## Aged versus young mouse femoral muscle lipids, negative ion mode

Femoral skeletal muscle from male C57BL/6J mice aged 112 weeks was compared with muscle from 8-week-old mice. Lipids were extracted in isopropanol and analysed by reversed-phase LC-MS in negative ion mode, which detects phosphatidylserines, phosphatidylethanolamines, cardiolipins and glycosphingolipids.

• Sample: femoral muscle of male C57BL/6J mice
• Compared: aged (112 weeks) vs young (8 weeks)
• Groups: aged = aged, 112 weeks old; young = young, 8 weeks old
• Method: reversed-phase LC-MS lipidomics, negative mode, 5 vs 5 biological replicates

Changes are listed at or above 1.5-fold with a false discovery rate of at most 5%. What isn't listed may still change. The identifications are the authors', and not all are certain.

Of 479 compounds compared, 68 were higher and 56 lower in “aged” than in “young”.

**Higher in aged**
HexCer 22:1;O: 14×, 5/5 agree; PS 38:6: 6.8×, 5/5 agree; PS 32:1: 6.8×, 5/5 agree; LPS 16:0: 6.5×, 5/5 agree; PS 40:9: 6.1×, 5/5 agree; Cer 18:0;O3/22:1: 6×, 5/5 agree; HexCer with a 23:1 acyl chain: 5.7×, 5/5 agree; HexCer with a 22:1 acyl chain: 4.9×, 5/5 agree; PG 40:6: 4.4×, 5/5 agree; PS 38:5: 4.1×, 5/5 agree; PG 44:11: 4×, 5/5 agree; HexCer with a 23:0 acyl chain: 3.6×, 5/5 agree; PE O-35:2: 3.4×, 5/5 agree; CL 64:2: 3.2×, 5/5 agree; HexCer with a 20:0 acyl chain: 3.2×, 5/5 agree; SHexCer 20:0: 3.1×, 5/5 agree; deoxyCer 20:0: 3.1×, 5/5 agree; PG 40:5: 2.9×, 5/5 agree; HexCer with a 24:2 acyl chain: 2.9×, 5/5 agree; PG 42:11: 2.8×, 5/5 agree; PG 42:9: 2.7×, 5/5 agree; SHexCer 24:0: 2.6×, 5/5 agree; PE O-37:3: 2.6×, 5/5 agree; SHexCer 22:1: 2.6×, 5/5 agree; PG 42:10: 2.6×, 5/5 agree; PG 42:8: 2.6×, 5/5 agree.
HexCer 20:0;O: 2.5×, 5/5 agree; HexCer with a 25:0 acyl chain: 2.4×, 5/5 agree; PG 44:12: 2.4×, 5/5 agree; HexCer with a 24:1 acyl chain: 2.3×, 5/5 agree; SHexCer 24:1: 2.3×, 5/5 agree; CL 67:3: 2.3×, 5/5 agree; HexCer with a 22:0 acyl chain: 2.3×, 5/5 agree; PS 44:6: 2.2×, 5/5 agree; HexCer 22:0;O: 2.2×, 5/5 agree; Cer with a 23:2 acyl chain: 2.1×, 5/5 agree; LPS 18:1: 2.1×, 5/5 agree; PI 40:7: 2.1×, 5/5 agree; PG 38:4: 2.1×, 5/5 agree; HexCer with a 24:0 acyl chain: 2×, 5/5 agree; PE O-36:3: 2×, 5/5 agree; PE O-37:2: 1.9×, 5/5 agree; CL 66:3: 1.9×, 5/5 agree; PE O-35:3: 1.9×, 5/5 agree; deoxyCer 22:0: 1.9×, 5/5 agree; HexCer 24:1;O: 1.8×, 5/5 agree; PG 38:5: 1.8×, 4/5 agree; HexCer with a 25:1 acyl chain: 1.8×, 5/5 agree; CL 66:4: 1.8×, 5/5 agree; HexCer with a 18:0 acyl chain: 1.7×, 5/5 agree; PG 40:7: 1.7×, 5/5 agree; SHexCer 20:1: 1.7×, 5/5 agree.
LPI 22:6: 1.7×, 5/5 agree; PI 36:1: 1.7×, 5/5 agree; Cer with a 21:0 acyl chain: 1.7×, 5/5 agree; PE O-39:7: 1.7×, 5/5 agree; HexCer 25:0;O: 1.7×, 5/5 agree; SHexCer 22:0: 1.7×, 5/5 agree; CL 66:2: 1.6×, 5/5 agree; PS 42:7: 1.6×, 5/5 agree; CL 68:4: 1.6×, 5/5 agree; PS 42:6: 1.6×, 5/5 agree; PS 40:7: 1.6×, 5/5 agree; PE O-40:8: 1.5×, 5/5 agree; PE O-36:2: 1.5×, 5/5 agree; PI 40:6: 1.5×, 5/5 agree; Cer 18:0;O3/25:1: 1.5×, 5/5 agree; CL 70:3: 1.5×, 5/5 agree.

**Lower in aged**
LPS 26:1: 4.1×, 5/5 agree; MLCL 54:6: 4×, 5/5 agree; LPS 22:1: 3.4×, 5/5 agree; MLCL 52:5: 3×, 5/5 agree; CL 74:8: 2.8×, 5/5 agree; CL 73:7: 2.8×, 5/5 agree; GM3 24:1: 2.8×, 5/5 agree; GD3 18:0: 2.8×, 5/5 agree; PE 37:5: 2.8×, 5/5 agree; MLCL 54:5: 2.7×, 5/5 agree; PE 36:5: 2.7×, 5/5 agree; LPE 20:5: 2.7×, 5/5 agree; PE 36:0: 2.6×, 5/5 agree; CL 72:9: 2.5×, 5/5 agree; PS 34:3: 2.4×, 4/5 agree; PA 34:0: 2.3×, 5/5 agree; CL 73:6: 2.3×, 5/5 agree; PE O-36:7: 2.3×, 5/5 agree; PE O-36:6: 2.2×, 5/5 agree; SHexCer 20:2: 2.2×, 5/5 agree; PE 38:3: 2.1×, 5/5 agree; PE 38:4: 2.1×, 5/5 agree; PA 32:0: 2.1×, 5/5 agree; LPE 20:4: 2.1×, 5/5 agree; PE 37:4: 2×, 5/5 agree; PE 39:4: 2×, 5/5 agree; CL 70:8: 2×, 5/5 agree; PE 42:5: 2×, 5/5 agree; PE 36:4: 1.9×, 5/5 agree; LPE 22:4: 1.8×, 5/5 agree.
CL 72:8: 1.8×, 5/5 agree; PE 38:5: 1.8×, 5/5 agree; PE 44:7: 1.8×, 5/5 agree; PS 40:4: 1.8×, 5/5 agree; PE 40:5: 1.7×, 5/5 agree; CL 72:7: 1.7×, 5/5 agree; PE 40:4: 1.7×, 5/5 agree; PE 44:4: 1.7×, 5/5 agree; PS 40:3: 1.7×, 4/5 agree; LPA 16:0: 1.7×, 5/5 agree; PE O-32:1: 1.6×, 5/5 agree; CL 71:7: 1.6×, 5/5 agree; PE 40:3: 1.6×, 5/5 agree; PS 38:1: 1.6×, 4/5 agree; CL 73:8: 1.6×, 5/5 agree; PE 42:4: 1.6×, 5/5 agree; PE 44:5: 1.6×, 5/5 agree; PE 38:1: 1.6×, 5/5 agree; LPE 22:5: 1.6×, 5/5 agree; LPI 16:0: 1.6×, 5/5 agree; deoxyDHCer 18:0: 1.6×, 5/5 agree; Cer with a 16:0 acyl chain: 1.6×, 4/5 agree; PE 44:10: 1.6×, 4/5 agree; CL 70:7: 1.6×, 5/5 agree; CL 68:6: 1.5×, 5/5 agree; PE O-37:7: 1.5×, 5/5 agree.

Hexosylceramides and several sulfatides are among the lipids most increased in old muscle; because sulfatides are concentrated in myelin, part of this signal may come from nerves within the tissue. Several cardiolipins and monolysocardiolipins, lipids of the inner mitochondrial membrane, are lower in the aged animals, as are a number of polyunsaturated phosphatidylethanolamines.